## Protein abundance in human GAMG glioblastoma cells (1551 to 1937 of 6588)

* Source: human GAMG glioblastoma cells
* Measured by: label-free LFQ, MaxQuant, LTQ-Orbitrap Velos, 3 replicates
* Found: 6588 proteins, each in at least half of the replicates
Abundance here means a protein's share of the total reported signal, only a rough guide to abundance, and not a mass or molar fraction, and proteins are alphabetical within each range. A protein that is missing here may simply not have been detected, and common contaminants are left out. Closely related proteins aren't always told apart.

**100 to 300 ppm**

* ABCE1
* ABR
* ACADM
* ACBD3
* ACTC1/ACTA1
* ADA
* ADAM10
* ADI1
* ADPRS
* AIP
* AKAP8L
* AKR1C3
* ALDH9A1
* AMPD2
* AMPH
* ANKHD1
* APOO
* APPL1
* APRT
* ARF6
* ARFGEF1
* ARMT1
* ATP6V1H
* B4DN31 – Chitinase domain-containing protein 1
* BAG6
* BCAP29
* BMS1
* BZW2
* C11orf68
* CARMIL1
* CAST
* CDC16
* CDC42BPB
* CDK5
* CHLSN
* CHP1
* CIP2A
* CLASP1
* CLCC1
* CLPX
* CLUH
* CMC2
* CNPY2
* CNTNAP1
* COASY
* COG7
* COL6A1
* COL6A2
* COPS6
* CRNKL1
* CUL3
* CYB5A
* CYB5B
* DAGLB
* DARS2
* DBR1
* DBT
* DCTN3
* DCUN1D1
* DDAH1
* DDX42
* DHCR7
* DNAJB1
* DNAJB11
* DNAJC9
* DOP1B
* DPY30
* DRAP1
* DRG1
* DTD1
* EBP
* ECI1
* EIF2B1
* EIF2B3
* EIF2B4
* EIF2B5
* EIF4E2
* EIF4H
* ELOVL5
* EMC7
* EML4
* ENSA
* EPB41L1
* EPM2AIP1
* EPS15L1
* ERGIC2
* ERLIN1
* ESRP1
* EXOC1
* EXOC2
* FAM120A
* FECH
* FKBP2
* FMNL1
* FNBP1
* FTSJ3
* GAPVD1
* GBF1
* GFM1
* GFPT2
* GGH
* GLB1
* GMDS
* GNAQ
* GNB2
* GNL1
* GNL3
* GOPC
* GRIPAP1
* GSR
* GTF2F2
* H2AX
* H6PD
* HAT1
* HCCS
* HCFC1
* HERC4
* HLA-C
* HMGB3
* HMOX1
* HSBP1
* HTATIP2
* HTT
* IDH3A
* IDI1
* IGSF3
* IMPA1
* IPO11
* ISOC1
* ISOC2
* ITGA2
* IVD
* JAGN1
* JMJD6
* KNTC1
* KYAT3
* LCMT1
* LIMS1
* LIPA
* LOXL2
* LRP1
* LSG1
* LYPLA2
* MAD2L1
* MAPK3
* MAPRE2
* MARCKS
* MCCC2
* MDN1
* MEAK7
* METAP2
* MICAL1
* MMUT
* MOB4
* MON2
* MOV10
* MPI
* MPP1
* MRPL39
* MRPS23
* MRPS27
* MRPS5
* MRPS7
* MRPS9
* NCAPD2
* NCK1
* NDUFA11
* NDUFA13
* NDUFC2
* NEDD8
* NELFB
* NOC4L
* NOL11
* NOL6
* NOP14
* NT5DC1
* NT5DC3
* NT5E
* NUP107
* NUP214
* OCLN
* OGA
* OPTN
* ORC3
* OSBPL8
* OSBPL9
* PACSIN2
* PARP14
* PARVA
* PDAP1
* PDCD5
* PDLIM5
* PDP1
* PFDN2
* PGAM5
* PIGS
* PIP4K2C
* PIR
* PITPNA
* PKN2
* PLBD2
* PLS1
* PLXNA1
* PNN
* PNPT1
* POGLUT3
* POLR2A
* POLR2B
* PPID
* PPM1B
* PPP1R18
* PPP1R8
* PPP4R1
* PPT1
* PRKACB
* PRKAG1
* PRKRA
* PRPF3
* PSMB7
* PSMD4
* PTCD1
* PTCD3
* PTK2
* PTP4A2
* PUM1
* PWP2
* QSOX2
* RAB1B/RAB1C
* RAB22A
* RAB5B
* RAE1
* RALB
* RAP2B
* RASA1
* RBM10
* RBM3
* RETSAT
* RFC4
* RMDN1
* RNF20
* RNPS1
* RPF2
* RPL13
* RPL28
* RPL34
* RPL35A
* RPL36
* RPL36A
* RPL37A
* RPS21
* RPS23
* RPS29
* RRM2
* RSU1
* SACS
* SCRN1
* SCYL1
* SDHB
* SDSL
* SEC16A
* SEC24A
* SEC61A1
* SEPTIN10
* SEPTIN8
* SF1
* SF3B4
* SH3BGRL
* SH3BP4
* SHMT1
* SIN3A
* SLC16A1
* SLC25A22
* SLK
* SNRNP40
* SNRPA
* SNX12
* SNX3
* SON
* SORD
* SRPK1
* SRPK2
* SRRM2
* STAM
* STAM2
* STAT2
* STIM1
* STUB1
* STXBP3
* SUGP2
* SUGT1
* SYAP1
* SYPL1
* TASOR
* TAX1BP1
* TBC1D13
* TBL3
* TBRG4
* TCIRG1
* TEX264
* TFG
* THAP12
* THOC5
* THUMPD1
* THYN1
* TMED5
* TMEM214
* TMEM33
* TMEM87A
* TMEM87B
* TNKS1BP1
* TOMM34
* TOR1AIP1
* TRA2B
* TTC1
* TUBG1
* TWF2
* TXNL4A
* TYMS
* U2SURP
* UBA7
* UBE2I
* UBE2Z
* UBE4A
* UBLCP1
* UGCG
* UROD
* USP39
* USP47
* USP48
* VAMP3
* VPS16
* VPS33B
* VPS45
* WASL
* WDR77
* WDR82
* XRN1

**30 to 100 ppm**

* ADPGK
* AKR1C2
* ARHGAP35
* ASPH
* ATG7
* CD47
* CDK5RAP3
* COX5B
* CPSF6
* CTNNBL1
* CYRIB
* FAHD1
* FIS1
* GCLM
* GNPDA2
* H3-7
* HDAC6
* HIP1R
* HMGCL
* HZGJ
* LSM2
* MPRIP
* MRPL47
* MRPS25
* MTOR
* NBAS
* NEDD4
* NF2
* PALS2
* PANX1
* PBRM1
* PMM2
* PPIC
* PPIL4
* PRPSAP2
* RELCH
* RFC3
* SKIC2
* SNRPA1
* SNRPD1
* SNX4
* SPG21
* STMN1
* SYNJ1
* TBC1D23
* TMPO
* TPD52
* TSPO
* VPS4A
* VPS53